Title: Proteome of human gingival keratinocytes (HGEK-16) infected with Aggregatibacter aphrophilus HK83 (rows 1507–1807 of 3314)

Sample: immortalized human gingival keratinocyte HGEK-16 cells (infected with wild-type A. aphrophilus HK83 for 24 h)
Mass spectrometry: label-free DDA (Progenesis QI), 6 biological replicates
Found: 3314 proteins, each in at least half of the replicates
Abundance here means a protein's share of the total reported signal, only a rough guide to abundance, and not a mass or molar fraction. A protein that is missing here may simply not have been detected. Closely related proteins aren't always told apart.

Rank,Gene,Protein,Matched species,Share (ppm)
1507,GNA13,Guanine nucleotide-binding protein subunit alpha-13,Homo sapiens,50
1508,ADJ80_11005,Glyceraldehyde-3-phosphate dehydrogenase,Aggregatibacter aphrophilus,50
1509,PYCR1,"Pyrroline-5-carboxylate reductase 1, mitochondrial",Homo sapiens,50
1510,RAB8A,Ras-related protein Rab-8A,Homo sapiens,50
1511,UBA2,SUMO-activating enzyme subunit 2,Homo sapiens,50
1512,PTK7,Inactive tyrosine-protein kinase 7,Homo sapiens,50
1513,IARS2,"Isoleucine--tRNA ligase, mitochondrial",Homo sapiens,50
1514,NDUFS4,"NADH dehydrogenase [ubiquinone] iron-sulfur protein 4, mitochondrial",Homo sapiens,49
1515,AFG3L2,Mitochondrial inner membrane m-AAA protease component AFG3L2,Homo sapiens,49
1516,HOMER3,Homer protein homolog 3,Homo sapiens,49
1517,PPL,Periplakin,Homo sapiens,49
1518,PPP1R2,Protein phosphatase inhibitor 2,Homo sapiens,49
1519,TLDC1,TLD domain-containing protein 1,Homo sapiens,49
1520,PRPF4,U4/U6 small nuclear ribonucleoprotein Prp4,Homo sapiens,49
1521,HP1BP3,Heterochromatin protein 1-binding protein 3,Homo sapiens,49
1522,SNCG,Gamma-synuclein,Homo sapiens,49
1523,UBE2G1,Ubiquitin-conjugating enzyme E2 G1,Homo sapiens,49
1524,VDAC3,Non-selective voltage-gated ion channel VDAC3,Homo sapiens,49
1525,PAFAH1B3,Platelet-activating factor acetylhydrolase IB subunit alpha1,Homo sapiens,48
1526,HSBP1,Heat shock factor-binding protein 1,Homo sapiens,48
1527,PMPCB,Mitochondrial-processing peptidase subunit beta,Homo sapiens,48
1528,NDUFS8,"NADH dehydrogenase [ubiquinone] iron-sulfur protein 8, mitochondrial",Homo sapiens,48
1529,FLII,Protein flightless-1 homolog,Homo sapiens,48
1530,UFD1,Ubiquitin recognition factor in ER-associated degradation protein 1,Homo sapiens,48
1531,UBE2H,Ubiquitin-conjugating enzyme E2 H,Homo sapiens,48
1532,SNCA,Alpha-synuclein,Homo sapiens,48
1533,DSG3,Desmoglein-3,Homo sapiens,48
1534,BACC1,BPTF-associated chromatin complex component 1,Homo sapiens,48
1535,APOE,Apolipoprotein E,Homo sapiens,48
1536,JUNB,Transcription factor JunB,Homo sapiens,48
1537,RRM1,Ribonucleoside-diphosphate reductase large subunit,Homo sapiens,48
1538,ALG5,Dolichyl-phosphate beta-glucosyltransferase,Homo sapiens,48
1539,TIMM8A,Mitochondrial import inner membrane translocase subunit Tim8 A,Homo sapiens,48
1540,NDUFB10,NADH dehydrogenase [ubiquinone] 1 beta subcomplex subunit 10,Homo sapiens,48
1541,ISOC1,Isochorismatase domain-containing protein 1,Homo sapiens,48
1542,APEH,Acylamino-acid-releasing enzyme,Homo sapiens,48
1543,PRPF40A,Pre-mRNA-processing factor 40 homolog A,Homo sapiens,48
1544,rplA,50S ribosomal protein L1,Aggregatibacter aphrophilus,48
1545,PARVA,Alpha-parvin,Homo sapiens,48
1546,FAM129A,Protein Niban,Homo sapiens,47
1547,hcpA,Secreted protein hcp,Aggregatibacter aphrophilus,47
1548,YKT6,Synaptobrevin homolog YKT6,Homo sapiens,47
1549,MYDGF,Myeloid-derived growth factor,Homo sapiens,47
1550,OSBP,Oxysterol-binding protein 1,Homo sapiens,47
1551,SON,Protein SON,Homo sapiens,47
1552,NDUFA5,NADH dehydrogenase [ubiquinone] 1 alpha subcomplex subunit 5,Homo sapiens,47
1553,KLC1,Kinesin light chain 1,Homo sapiens,47
1554,MXRA7,HBV PreS1-transactivated protein 1,Homo sapiens,47
1555,RRAS2,Ras-related protein R-Ras2,Homo sapiens,47
1556,SEC24C,Protein transport protein Sec24C,Homo sapiens,47
1557,CHD4,Chromodomain-helicase-DNA-binding protein 4,Homo sapiens,47
1558,SNX1,Sorting nexin-1,Homo sapiens,47
1559,RALA,Ras-related protein Ral-A,Homo sapiens,46
1560,FKBP11,Peptidyl-prolyl cis-trans isomerase FKBP11,Homo sapiens,46
1561,WDR77,Methylosome protein WDR77,Homo sapiens,46
1562,PPIH,Peptidyl-prolyl cis-trans isomerase H,Homo sapiens,46
1563,IPO9,Importin-9,Homo sapiens,46
1564,TMED7,Transmembrane emp24 domain-containing protein 7,Homo sapiens,46
1565,SHMT1,"Serine hydroxymethyltransferase, cytosolic",Homo sapiens,46
1566,SERPINB8,Serpin B8,Homo sapiens,46
1567,rplM,50S ribosomal protein L13,Aggregatibacter aphrophilus,46
1568,PDLIM7,PDZ and LIM domain protein 7,Homo sapiens,46
1569,SHTN1,Shootin-1,Homo sapiens,46
1570,TBL1XR1,F-box-like/WD repeat-containing protein TBL1XR1,Homo sapiens,46
1571,FXN,"Frataxin, mitochondrial",Homo sapiens,46
1572,rplV,50S ribosomal protein L22,Aggregatibacter aphrophilus,46
1573,ALDH16A1,Aldehyde dehydrogenase family 16 member A1,Homo sapiens,46
1574,RPS29,Small ribosomal subunit protein uS14,Homo sapiens,46
1575,VRK1,Serine/threonine-protein kinase VRK1,Homo sapiens,46
1576,RMDN1,Regulator of microtubule dynamics protein 1,Homo sapiens,45
1577,COPS2,COP9 signalosome complex subunit 2,Homo sapiens,45
1578,MYO1E,Unconventional myosin-Ie,Homo sapiens,45
1579,EIF5,Eukaryotic translation initiation factor 5,Homo sapiens,45
1580,POLR1C,DNA-directed RNA polymerases I and III subunit RPAC1,Homo sapiens,45
1581,XPNPEP1,Xaa-Pro aminopeptidase 1,Homo sapiens,45
1582,PACSIN3,Protein kinase C and casein kinase substrate in neurons protein 3,Homo sapiens,45
1583,PAIP1,Polyadenylate-binding protein-interacting protein 1,Homo sapiens,45
1584,QKI,KH domain-containing RNA-binding protein QKI,Homo sapiens,45
1585,SLC25A13,Calcium-binding mitochondrial carrier protein Aralar2,Homo sapiens,45
1586,SNX12,Sorting nexin-12,Homo sapiens,45
1587,CDC5L,Cell division cycle 5-like protein,Homo sapiens,45
1588,NRDC,Nardilysin,Homo sapiens,45
1589,WDR5,WD repeat-containing protein 5,Homo sapiens,45
1590,DCUN1D1,DCN1-like protein 1,Homo sapiens,45
1591,IL1B,Interleukin-1 beta,Homo sapiens,45
1592,CSTF3,Cleavage stimulation factor subunit 3,Homo sapiens,45
1593,AP2M1,AP-2 complex subunit mu,Homo sapiens,45
1594,PPP1R7,Protein phosphatase 1 regulatory subunit 7,Homo sapiens,45
1595,MKI67,Proliferation marker protein Ki-67,Homo sapiens,45
1596,UNC45A,Protein unc-45 homolog A,Homo sapiens,45
1597,GOLPH3,Golgi phosphoprotein 3,Homo sapiens,45
1598,DNM2,Dynamin-2,Homo sapiens,45
1599,GIGYF2,GRB10-interacting GYF protein 2,Homo sapiens,44
1600,DDI2,Protein DDI1 homolog 2,Homo sapiens,44
1601,RANBP2,E3 SUMO-protein ligase RanBP2,Homo sapiens,44
1602,EMC1,ER membrane protein complex subunit 1,Homo sapiens,44
1603,PC,"Pyruvate carboxylase, mitochondrial",Homo sapiens,44
1604,CLPTM1,Putative lipid scramblase CLPTM1,Homo sapiens,44
1605,NUP98,Nuclear pore complex protein Nup98-Nup96,Homo sapiens,44
1606,FIP1L1,Pre-mRNA 3'-end-processing factor FIP1,Homo sapiens,44
1607,CCAR1,Cell division cycle and apoptosis regulator protein 1,Homo sapiens,44
1608,SUCLG2,"Succinate--CoA ligase [GDP-forming] subunit beta, mitochondrial",Homo sapiens,44
1609,ATP6AP2,Renin receptor,Homo sapiens,44
1610,STX12,Syntaxin-12,Homo sapiens,44
1611,GM2A,Ganglioside GM2 activator,Homo sapiens,44
1612,SYAP1,Synapse-associated protein 1,Homo sapiens,43
1613,CCDC6,Coiled-coil domain-containing protein 6,Homo sapiens,43
1614,PSMD5,26S proteasome non-ATPase regulatory subunit 5,Homo sapiens,43
1615,DERA,Deoxyribose-phosphate aldolase,Homo sapiens,43
1616,SNRPD1,Small nuclear ribonucleoprotein Sm D1,Homo sapiens,43
1617,ABCD3,ATP-binding cassette sub-family D member 3,Homo sapiens,43
1618,SEPTIN10,Septin-10,Homo sapiens,43
1619,POLR1G,DNA-directed RNA polymerase I subunit RPA34,Homo sapiens,43
1620,SNRPB2,U2 small nuclear ribonucleoprotein B'',Homo sapiens,43
1621,SMC3,Structural maintenance of chromosomes protein 3,Homo sapiens,43
1622,EBNA1BP2,Probable rRNA-processing protein EBP2,Homo sapiens,43
1623,PSAP,Prosaposin,Homo sapiens,43
1624,SERPINE1,Plasminogen activator inhibitor 1,Homo sapiens,43
1625,SMARCC2,SWI/SNF complex subunit SMARCC2,Homo sapiens,43
1626,RBBP9,Serine hydrolase RBBP9,Homo sapiens,43
1627,PSMB3,Proteasome subunit beta type-3,Homo sapiens,43
1628,COPS7A,COP9 signalosome complex subunit 7a,Homo sapiens,43
1629,SEC63,Translocation protein SEC63 homolog,Homo sapiens,43
1630,DNAJB6,DnaJ homolog subfamily B member 6,Homo sapiens,43
1631,POLR2C,DNA-directed RNA polymerase II subunit RPB3,Homo sapiens,43
1632,THOC3,THO complex subunit 3,Homo sapiens,43
1633,PRKAR1A,cAMP-dependent protein kinase type I-alpha regulatory subunit,Homo sapiens,43
1634,FERMT1,Fermitin family homolog 1,Homo sapiens,43
1635,CSNK2A2,Casein kinase II subunit alpha',Homo sapiens,43
1636,SEC14L2,SEC14-like protein 2,Homo sapiens,43
1637,SEC22B,Vesicle-trafficking protein SEC22b,Homo sapiens,43
1638,LAMB1,Laminin subunit beta-1,Homo sapiens,43
1639,PLCB3,"1-phosphatidylinositol 4,5-bisphosphate phosphodiesterase beta-3",Homo sapiens,42
1640,TMEM214,Transmembrane protein 214,Homo sapiens,42
1641,GGH,Gamma-glutamyl hydrolase,Homo sapiens,42
1642,SNX5,Sorting nexin-5,Homo sapiens,42
1643,ARFGAP1,ADP-ribosylation factor GTPase-activating protein 1,Homo sapiens,42
1644,COMMD3,COMM domain-containing protein 3,Homo sapiens,42
1645,ACT75_06365,Aminotransferase,Aggregatibacter aphrophilus,42
1646,ADJ80_09835,Preprotein translocase,Aggregatibacter aphrophilus,42
1647,NXN,Nucleoredoxin,Homo sapiens,42
1648,MRPL13,Large ribosomal subunit protein uL13m,Homo sapiens,42
1649,PDIA5,Protein disulfide-isomerase A5,Homo sapiens,42
1650,ERAP1,Endoplasmic reticulum aminopeptidase 1,Homo sapiens,42
1651,KPNA1,Importin subunit alpha-5,Homo sapiens,42
1652,CHMP1A,Charged multivesicular body protein 1a,Homo sapiens,42
1653,GOLGA2,Golgin subfamily A member 2,Homo sapiens,41
1654,MMUT,"Methylmalonyl-CoA mutase, mitochondrial",Homo sapiens,41
1655,TMBIM1,Protein lifeguard 3,Homo sapiens,41
1656,AK3,"GTP:AMP phosphotransferase AK3, mitochondrial",Homo sapiens,41
1657,DAP3,Small ribosomal subunit protein mS29,Homo sapiens,41
1658,F3,Tissue factor,Homo sapiens,41
1659,UBR4,E3 ubiquitin-protein ligase UBR4,Homo sapiens,41
1660,BST2,Bone marrow stromal antigen 2,Homo sapiens,41
1661,ACT75_05985,Glutathione peroxidase,Aggregatibacter aphrophilus,41
1662,PPIE,Peptidyl-prolyl cis-trans isomerase E,Homo sapiens,41
1663,DRG1,Developmentally-regulated GTP-binding protein 1,Homo sapiens,41
1664,FKBP8,Peptidyl-prolyl cis-trans isomerase FKBP8,Homo sapiens,41
1665,NDUFA9,"NADH dehydrogenase [ubiquinone] 1 alpha subcomplex subunit 9, mitochondrial",Homo sapiens,41
1666,PDCD4/SETX,Programmed cell death protein 4,Homo sapiens,41
1667,NIFK,MKI67 FHA domain-interacting nucleolar phosphoprotein,Homo sapiens,40
1668,CTSZ,Cathepsin Z,Homo sapiens,40
1669,CCDC124,Coiled-coil domain-containing protein 124,Homo sapiens,40
1670,TRMT10C,tRNA methyltransferase 10 homolog C,Homo sapiens,40
1671,RAB35,Ras-related protein Rab-35,Homo sapiens,40
1672,ACIN1,Apoptotic chromatin condensation inducer in the nucleus,Homo sapiens,40
1673,NUP107,Nuclear pore complex protein Nup107,Homo sapiens,40
1674,KCTD12,BTB/POZ domain-containing protein KCTD12,Homo sapiens,40
1675,SLC25A4,ADP/ATP translocase 1,Homo sapiens,40
1676,COPS5,COP9 signalosome complex subunit 5,Homo sapiens,40
1677,NCKAP1,Nck-associated protein 1,Homo sapiens,40
1678,PPME1,Protein phosphatase methylesterase 1,Homo sapiens,40
1679,PGP,Glycerol-3-phosphate phosphatase,Homo sapiens,40
1680,IGF2R,Cation-independent mannose-6-phosphate receptor,Homo sapiens,40
1681,EXOSC10,Exosome complex component 10,Homo sapiens,40
1682,IK,Protein Red,Homo sapiens,40
1683,NCBP1,Nuclear cap-binding protein subunit 1,Homo sapiens,40
1684,NDUFA10,"NADH dehydrogenase [ubiquinone] 1 alpha subcomplex subunit 10, mitochondrial",Homo sapiens,40
1685,ADJ80_06680,Putrescine-binding periplasmic protein,Aggregatibacter aphrophilus,40
1686,PLAA,Phospholipase A-2-activating protein,Homo sapiens,40
1687,STT3B,Dolichyl-diphosphooligosaccharide--protein glycosyltransferase subunit STT3B,Homo sapiens,40
1688,UFL1,E3 UFM1-protein ligase 1,Homo sapiens,39
1689,DTD1,D-aminoacyl-tRNA deacylase 1,Homo sapiens,39
1690,rpsG,30S ribosomal protein S7,Aggregatibacter aphrophilus,39
1691,BAX,Apoptosis regulator BAX,Homo sapiens,39
1692,UBXN7,UBX domain-containing protein 7,Homo sapiens,39
1693,HEXA,Beta-hexosaminidase subunit alpha,Homo sapiens,39
1694,PLA2G4A,Cytosolic phospholipase A2,Homo sapiens,39
1695,MSLN,Mesothelin,Homo sapiens,39
1696,MVD,Diphosphomevalonate decarboxylase,Homo sapiens,39
1697,CD58,Lymphocyte function-associated antigen 3,Homo sapiens,39
1698,POLDIP2,Polymerase delta-interacting protein 2,Homo sapiens,39
1699,SRSF10,Serine/arginine-rich splicing factor 10,Homo sapiens,39
1700,NT5C3A,Cytosolic 5'-nucleotidase 3A,Homo sapiens,39
1701,CFL2,Cofilin-2,Homo sapiens,39
1702,BCLAF1,Bcl-2-associated transcription factor 1,Homo sapiens,39
1703,RBMS1,"RNA-binding motif, single-stranded-interacting protein 1",Homo sapiens,39
1704,MVK,Mevalonate kinase,Homo sapiens,39
1705,SSSCA1,Sjoegren syndrome/scleroderma autoantigen 1,Homo sapiens,39
1706,PPP5C,Serine/threonine-protein phosphatase 5,Homo sapiens,39
1707,TACC3,Transforming acidic coiled-coil-containing protein 3,Homo sapiens,39
1708,SNRPB/SNRPN,Small nuclear ribonucleoprotein-associated proteins B and B',Homo sapiens,39
1709,SAP18,Histone deacetylase complex subunit SAP18,Homo sapiens,39
1710,NUP54,Nucleoporin p54,Homo sapiens,39
1711,NDUFS2,"NADH dehydrogenase [ubiquinone] iron-sulfur protein 2, mitochondrial",Homo sapiens,39
1712,NUP85,Nuclear pore complex protein Nup85,Homo sapiens,39
1713,LPP,Lipoma-preferred partner,Homo sapiens,38
1714,IRF2BP2,Interferon regulatory factor 2-binding protein 2,Homo sapiens,38
1715,NDRG3,Protein NDRG3,Homo sapiens,38
1716,NCLN,BOS complex subunit NCLN,Homo sapiens,38
1717,RFC4,Replication factor C subunit 4,Homo sapiens,38
1718,HACD3,Very-long-chain (3R)-3-hydroxyacyl-CoA dehydratase 3,Homo sapiens,38
1719,SEPTIN8,Septin-8,Homo sapiens,38
1720,FAF1,FAS-associated factor 1,Homo sapiens,38
1721,DNAJC3,DnaJ homolog subfamily C member 3,Homo sapiens,38
1722,SLC20A2,Sodium-dependent phosphate transporter 2,Homo sapiens,38
1723,DDRGK1,DDRGK domain-containing protein 1,Homo sapiens,38
1724,PFKFB2,"6-phosphofructo-2-kinase/fructose-2,6-bisphosphatase 2",Homo sapiens,38
1725,CSTF1,Cleavage stimulation factor subunit 1,Homo sapiens,38
1726,CAVIN3,Caveolae-associated protein 3,Homo sapiens,38
1727,FAM120A,Constitutive coactivator of PPAR-gamma-like protein 1,Homo sapiens,38
1728,TRIP6,Thyroid receptor-interacting protein 6,Homo sapiens,38
1729,ZNF185,Zinc finger protein 185,Homo sapiens,38
1730,CELF1,CUGBP Elav-like family member 1,Homo sapiens,38
1731,UQCC2,Ubiquinol-cytochrome c reductase complex assembly factor 2,Homo sapiens,38
1732,CPOX,"Oxygen-dependent coproporphyrinogen-III oxidase, mitochondrial",Homo sapiens,38
1733,CSTF2T,Cleavage stimulation factor subunit 2 tau variant,Homo sapiens,38
1734,WDR61,WD repeat-containing protein 61,Homo sapiens,38
1735,SCPEP1,Retinoid-inducible serine carboxypeptidase,Homo sapiens,38
1736,ADJ80_01790,DNA-binding protein,Aggregatibacter aphrophilus,38
1737,GNPDA1,Glucosamine-6-phosphate deaminase 1,Homo sapiens,37
1738,PSIP1,PC4 and SFRS1-interacting protein,Homo sapiens,37
1739,EIF2B3,Translation initiation factor eIF2B subunit gamma,Homo sapiens,37
1740,CD46,Membrane cofactor protein,Homo sapiens,37
1741,MBOAT7,Membrane-bound acylglycerophosphatidylinositol O-acyltransferase MBOAT7,Homo sapiens,37
1742,AP3B1/AP3B2,AP-3 complex subunit beta-1,Homo sapiens,37
1743,MOB1A/MOB1B,MOB kinase activator 1A,Homo sapiens,37
1744,SQLE,Squalene monooxygenase,Homo sapiens,37
1745,MAP7D1,MAP7 domain-containing protein 1,Homo sapiens,37
1746,GLDC,"Glycine dehydrogenase (decarboxylating), mitochondrial",Homo sapiens,37
1747,TMA16,Translation machinery-associated protein 16,Homo sapiens,37
1748,ADJ80_07985,Lipoprotein HlpB,Aggregatibacter aphrophilus,37
1749,RAB3GAP2,Rab3 GTPase-activating protein non-catalytic subunit,Homo sapiens,37
1750,GTPBP4,Nucleolar GTP-binding protein 1,Homo sapiens,37
1751,PPP4R1,Serine/threonine-protein phosphatase 4 regulatory subunit 1,Homo sapiens,37
1752,LIN7C,Protein lin-7 homolog C,Homo sapiens,37
1753,ILK,Scaffold protein ILK,Homo sapiens,36
1754,UROD,Uroporphyrinogen decarboxylase,Homo sapiens,36
1755,TRIR,Telomerase RNA component interacting RNase,Homo sapiens,36
1756,TM9SF4,Transmembrane 9 superfamily member 4,Homo sapiens,36
1757,TMEM209,Transmembrane protein 209,Homo sapiens,36
1758,RTKN,Rhotekin,Homo sapiens,36
1759,SNX6,Sorting nexin-6,Homo sapiens,36
1760,LIPA,Lysosomal acid lipase/cholesteryl ester hydrolase,Homo sapiens,36
1761,PICALM,Phosphatidylinositol-binding clathrin assembly protein,Homo sapiens,36
1762,PDXDC1,Pyridoxal-dependent decarboxylase domain-containing protein 1,Homo sapiens,36
1763,NOL3,Nucleolar protein 3,Homo sapiens,36
1764,NAPRT,Nicotinate phosphoribosyltransferase,Homo sapiens,36
1765,STX6,Syntaxin-6,Homo sapiens,36
1766,TRMT6,tRNA (adenine(58)-N(1))-methyltransferase non-catalytic subunit TRM6,Homo sapiens,36
1767,TSG101,Tumor susceptibility gene 101 protein,Homo sapiens,36
1768,SMARCA5,SWI/SNF-related matrix-associated actin-dependent regulator of chromatin subfamily A member 5,Homo sapiens,36
1769,DST,Dystonin,Homo sapiens,36
1770,TPD52L1,Tumor protein D53,Homo sapiens,36
1771,MAGOHB/MAGOH,Protein mago nashi homolog 2,Homo sapiens,36
1772,PMPCA,Mitochondrial-processing peptidase subunit alpha,Homo sapiens,36
1773,WASHC3,WASH complex subunit 3,Homo sapiens,36
1774,SEC31A,Protein transport protein Sec31A,Homo sapiens,36
1775,POLR1D,DNA-directed RNA polymerases I and III subunit RPAC2,Homo sapiens,36
1776,CPD,Carboxypeptidase D,Homo sapiens,35
1777,REEP5,Receptor expression-enhancing protein 5,Homo sapiens,35
1778,CSNK1A1,Casein kinase I isoform alpha,Homo sapiens,35
1779,HMPREF9335_00431,Uncharacterized protein,Aggregatibacter aphrophilus,35
1780,RHAA1_04166,,Aggregatibacter aphrophilus,35
1781,ACBD3,Golgi resident protein GCP60,Homo sapiens,35
1782,NUP35,Nucleoporin NUP35,Homo sapiens,35
1783,DAPK3,Death-associated protein kinase 3,Homo sapiens,35
1784,SH3GLB1,Endophilin-B1,Homo sapiens,35
1785,UBE2R2,Ubiquitin-conjugating enzyme E2 R2,Homo sapiens,35
1786,NDUFS7,"NADH dehydrogenase [ubiquinone] iron-sulfur protein 7, mitochondrial",Homo sapiens,35
1787,UBE2L6,Ubiquitin/ISG15-conjugating enzyme E2 L6,Homo sapiens,35
1788,HIBCH,"3-hydroxyisobutyryl-CoA hydrolase, mitochondrial",Homo sapiens,35
1789,UBAP2,Ubiquitin-associated protein 2,Homo sapiens,35
1790,SAR1B,Small COPII coat GTPase SAR1B,Homo sapiens,35
1791,PPID,Peptidyl-prolyl cis-trans isomerase D,Homo sapiens,35
1792,AP2A1,AP-2 complex subunit alpha-1,Homo sapiens,35
1793,CD2BP2,CD2 antigen cytoplasmic tail-binding protein 2,Homo sapiens,35
1794,NDUFA8,NADH dehydrogenase [ubiquinone] 1 alpha subcomplex subunit 8,Homo sapiens,35
1795,ZFR,Zinc finger RNA-binding protein,Homo sapiens,35
1796,ADJ80_03605,TonB-dependent receptor,Aggregatibacter aphrophilus,35
1797,RAB13,Ras-related protein Rab-13,Homo sapiens,35
1798,MRPS36,"28S ribosomal protein S36, mitochondrial",Homo sapiens,35
1799,RPRD1A,Regulation of nuclear pre-mRNA domain-containing protein 1A,Homo sapiens,35
1800,RPS6KA1,Ribosomal protein S6 kinase alpha-1,Homo sapiens,35
1801,STAT3,Signal transducer and activator of transcription 3,Homo sapiens,35
1802,GTF2I,General transcription factor II-I,Homo sapiens,35
1803,BOP1,Ribosome biogenesis protein BOP1,Homo sapiens,34
1804,SRRM1,Serine/arginine repetitive matrix protein 1,Homo sapiens,34
1805,DTYMK,Thymidylate kinase,Homo sapiens,34
1806,TOLLIP,Toll-interacting protein,Homo sapiens,34
1807,NLN,"Neurolysin, mitochondrial",Homo sapiens,34